Nicotinate-nucleotide pyrophosphorylase [carboxylating] (QPRT), Bos taurus [Q3T063]

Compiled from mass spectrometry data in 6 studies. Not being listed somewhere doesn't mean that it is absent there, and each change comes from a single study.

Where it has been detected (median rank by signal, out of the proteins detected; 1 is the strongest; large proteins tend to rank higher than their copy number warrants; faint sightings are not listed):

liver	rank 93 of 720 (1 study)
foodcrust	rank 77 of 230 (1 study)
kidney	rank 600 of 5200 (1 study)
granulosa cells	rank 580 of 4100 (1 study)
corpus luteum	rank 690 of 1700 (1 study)
testis	rank 2300 of 4400 (1 study)

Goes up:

estrous cycle day 8-12 vs day 5-7 [corpus luteum of German Fleckvieh dairy cows]: 2.3-fold (n=8)